== Csk (Tyrosine-protein kinase CSK), Rattus norvegicus ==

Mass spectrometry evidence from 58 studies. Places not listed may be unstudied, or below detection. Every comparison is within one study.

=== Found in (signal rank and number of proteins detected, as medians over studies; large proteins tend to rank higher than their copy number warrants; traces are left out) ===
spleen: no. 320 of 2600 (1 study)
thymus: no. 910 of 3800 (1 study)
neurointermediate lobe of pituitary: no. 1600 of 7400 (2 studies, 1500 to 1800)
NR8383 cells: no. 1500 of 6000 (1 study)
lung: no. 1400 of 5100 (3 studies, 810 to 1800)
lateral septum: no. 1200 of 3800 (1 study)
spinal cord: no. 1500 of 5500 (4 studies, 1400 to 4600)
prostate: no. 1300 of 3900 (1 study)
cultured neuronal cells: no. 1800 of 6300 (1 study)
cortical neurons: no. 1300 of 3300 (2 studies, 1000 to 1600)
PC12 cells: no. 1300 of 2900 (2 studies, 1100 to 1500)
trigeminal ganglion: no. 1800 of 4800 (1 study)
heart primordium: no. 2200 of 7200 (1 study)
nucleus accumbens: no. 2100 of 5900 (2 studies, 1900 to 2300)
glomerulus: no. 2100 of 6200 (1 study)
kidney: no. 2100 of 6200 (4 studies, 1400 to 3300)
cerebellar white matter: no. 1900 of 4900 (1 study)
primitive heart tube: no. 2400 of 7100 (1 study)
skeletal muscle: no. 1800 of 3400 (1 study)
kidney tubules: no. 2400 of 5900 (1 study)
bone marrow mesenchymal stromal cells: no. 2600 of 7300 (1 study)
liver: no. 1800 of 3400 (11 studies, middle half 1200 to 2000)
hippocampus: no. 3100 of 8000 (3 studies, 2400 to 3800)
cerebellum molecular layer: no. 2500 of 5100 (1 study)
submandibular gland: no. 2400 of 4700 (1 study)
heart left ventricle: no. 2000 of 3300 (1 study)
frontal cortex: no. 2700 of 5800 (2 studies, 2100 to 3300)
brain: no. 2200 of 3600 (4 studies, 1500 to 4300)
cardiomyocytes: no. 2700 of 5500 (1 study)
medial prefrontal cortex: no. 2500 of 4500 (1 study)
left atrium: no. 2900 of 5600 (1 study)
testis: no. 2500 of 4200 (2 studies, 1800 to 3300)
heart: no. 3200 of 6500 (2 studies, 2800 to 3600)
right atrium: no. 3100 of 5700 (1 study)
R28 cells: no. 2700 of 4200 (1 study)
right ventricle: no. 3100 of 5300 (1 study)
INS-1E cells: no. 4300 of 10000 (1 study)
left ventricle: no. 3400 of 5400 (1 study)
medial amygdala: no. 3100 of 4500 (1 study)

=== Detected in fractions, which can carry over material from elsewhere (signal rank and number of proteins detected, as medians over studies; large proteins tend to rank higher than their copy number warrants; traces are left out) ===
NCI-H358 cells in decellularized lung scaffold, extracellular matrix extract (Homo sapiens with Rattus norvegicus): no. 610 of 3000 (1 study)
INS-1E cells, cytoplasm: no. 1800 of 6800 (1 study)

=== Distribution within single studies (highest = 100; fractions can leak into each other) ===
spleen 100, lung 29, liver 15, kidney 12, down to heart 7
lung 100, skeletal muscle 90, kidney 54, testis 29
fractions of INS-1E cells: cytoplasm 100, whole 26, nucleus 2, membranes 2

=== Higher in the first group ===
MCAO with 7 days reperfusion vs sham — right cerebral cortex of adult rats — 2.2-fold (n=4)
1 day of differentiation vs undifferentiated myoblasts — membrane-enriched fraction of rat L6 myoblast cell line differentiated into myotubes — 1.4-fold (n=3)
3 days of differentiation vs undifferentiated myoblasts — membrane-enriched fraction of rat L6 myoblast cell line differentiated into myotubes — 1.6-fold (n=3)
7-day myotubes vs undifferentiated myoblasts — membrane-enriched fraction of rat L6 myoblast cell line differentiated into myotubes — 1.8-fold (n=3)
Tbx18 transduction vs GFP transduction — neonatal rat ventricular myocytes in culture — 1.4-fold (n=5)

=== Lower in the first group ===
angiotumoroid (tumor cells plus microvascular fragments) vs tumor cell spheroid — angiotumoroids of primary rat breast tumor cells co-cultured with adipose-derived microvascular fragments in low-attachment culture vs spheroids of primary rat breast tumor cells grown in low-attachment culture — 1.8-fold (n=4)

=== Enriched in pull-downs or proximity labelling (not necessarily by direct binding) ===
AKAP2 immunoprecipitation vs control IgG — anti-AKAP2 immunoprecipitations from primary rat cardiac fibroblasts — quantified only in AKAP2 IP (n=3)

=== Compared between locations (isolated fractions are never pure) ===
defect callus with scaffold vs contralateral bone, diabetic rats, 21 days — femoral bone tissue of rats — 1.4-fold lower (n=4)
cytoplasm vs total lysate — Rattus norvegicus INS-1E cells — 2.8-fold higher (n=3)
membrane fraction vs total lysate — Rattus norvegicus INS-1E cells — 18-fold lower (n=3)
nucleus vs total lysate — Rattus norvegicus INS-1E cells — 12-fold lower (n=3)
kidney vs lung — Rattus norvegicus — 2.3-fold lower (n=8, technical repeats)
left atrium vs left ventricle — heart tissue of rats — 1.7-fold higher (n=3)
lung vs kidney — Rattus norvegicus — 1.7-fold higher (n=4)
testis vs kidney — Rattus norvegicus — 1.7-fold lower (n=4)